Doxorubicin versus vehicle in female neonatal rat cardiomyocytes

Primary cardiomyocytes from female postnatal day 2 rat hearts were treated with doxorubicin at a clinically relevant concentration or with vehicle, and their proteins were compared by label-free mass spectrometry. Doxorubicin intercalates into DNA, poisons topoisomerase II and generates reactive oxygen species. These effects underlie both its anticancer activity and its dose-limiting toxicity to the heart.

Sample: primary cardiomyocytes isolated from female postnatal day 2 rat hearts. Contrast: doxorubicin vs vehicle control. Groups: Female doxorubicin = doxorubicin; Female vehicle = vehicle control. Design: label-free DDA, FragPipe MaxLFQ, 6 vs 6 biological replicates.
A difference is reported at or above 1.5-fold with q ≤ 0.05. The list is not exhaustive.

Of 4144 proteins tested, none was higher and 3 lower in “Female doxorubicin” than in “Female vehicle”.

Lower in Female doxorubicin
Symbol	Protein	Factor	Replicates agreeing
Cnn1	Calponin	4x	6/6
Aif1l	Similar to ionized calcium binding adapter molecule 2 (Iba2) (Predicted)	4x	6/6
Enah	Protein enabled homolog	2.1x	6/6

Three proteins passed the test, all reduced: calponin, the Iba2-like protein Aif1l and the actin regulator Enah. All three are linked to the actin cytoskeleton. Calponin marks smooth muscle cells and myofibroblasts, so its fall may partly reflect fewer non-myocyte cells in the culture and not a change within cardiomyocytes themselves.